# RPS27L – 40S ribosomal protein S27 in Sus scrofa

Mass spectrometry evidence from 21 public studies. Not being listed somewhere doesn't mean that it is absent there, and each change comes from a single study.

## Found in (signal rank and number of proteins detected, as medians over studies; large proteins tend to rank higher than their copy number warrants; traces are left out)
pancreas  no. 94 of 6500 (2 studies, 73 to 110)
pancreatic ductal organoids  no. 280 of 8300 (1 study)
lung  no. 130 of 920 (1 study)
pituitary gland  no. 570 of 6400 (1 study)
distal colon  no. 430 of 3200 (1 study)
ileum  no. 590 of 3300 (1 study)
jejunum  no. 620 of 3500 (1 study)
skeletal muscle  no. 630 of 3000 (1 study)
airway leukocytes  no. 580 of 2400 (1 study)
liver  no. 960 of 3700 (2 studies, 720 to 1200)
stomach pylorus  no. 1100 of 3000 (1 study)
longissimus dorsi muscle  no. 1500 of 5100 (1 study)
proximal colon  no. 1300 of 3500 (1 study)
left atrium  no. 1600 of 5200 (1 study)
lung  no. 1100 of 2400 (1 study)
duodenum  no. 1400 of 3500 (1 study)
heart  no. 1200 of 2400 (1 study)
right ventricle  no. 1800 of 5000 (1 study)
right atrium  no. 1900 of 5200 (1 study)
breast  no. 1200 of 2200 (1 study)
left ventricle  no. 1900 of 5000 (1 study)
endometrium  no. 2100 of 5100 (1 study)
IPEC-J2 cells (Sus scrofa with Salmonella enterica)  no. 1400 of 2100 (1 study)
cecum  no. 1800 of 3500 (1 study)
caudate nucleus  no. 2400 of 5100 (1 study)
heart left ventricle  no. 2100 of 3500 (1 study)
kidney  no. 2200 of 3300 (1 study)
anterior pituitary cells  no. 3300 of 6400 (1 study)
cerebral cortex  no. 2900 of 4600 (1 study)

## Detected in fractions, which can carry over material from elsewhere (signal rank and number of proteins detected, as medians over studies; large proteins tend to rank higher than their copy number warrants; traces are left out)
small intestine, extracellular matrix  no. 110 of 700 (1 study)
stomach, extracellular matrix  no. 120 of 560 (1 study)